Title: PC O-24:1_18:1

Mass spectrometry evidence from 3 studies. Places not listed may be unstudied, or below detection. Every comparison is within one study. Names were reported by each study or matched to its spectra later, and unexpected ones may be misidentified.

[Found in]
- HEK293 cells (Homo sapiens) — 1 study
- dedifferentiated liposarcoma cells (Homo sapiens) — 1 study
- PANC-1 cells (Homo sapiens) — 1 study
- MIA PaCa-2 cells (Homo sapiens) — 1 study

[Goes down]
- gemcitabine-resistant vs control, in human MiaPaCa2 pancreatic cancer cells: 2.2x (n=3)